== Uncharacterized protein, isoform A (anon-WO0118547.327), Drosophila melanogaster ==

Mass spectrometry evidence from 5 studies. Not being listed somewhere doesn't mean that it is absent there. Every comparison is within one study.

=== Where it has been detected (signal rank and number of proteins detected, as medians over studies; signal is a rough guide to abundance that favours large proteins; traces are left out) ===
embryo	no. 440 of 1600 (1 study)
head	no. 760 of 3800 (1 study)
S2 cells	no. 450 of 1400 (1 study)
S2 cells (Drosophila melanogaster with Cricket paralysis virus)	no. 460 of 1400 (1 study)
testis	no. 950 of 5700 (1 study)

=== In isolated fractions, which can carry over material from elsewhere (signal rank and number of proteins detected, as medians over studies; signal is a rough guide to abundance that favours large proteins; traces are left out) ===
L2-4 cells, cytoplasm	no. 480 of 3300 (1 study)
L2-4 cells, membranes	no. 680 of 3900 (1 study)
L2-4 cells, soluble nuclear extract	no. 960 of 3800 (1 study)
L2-4 cells, chromatin	no. 980 of 3400 (1 study)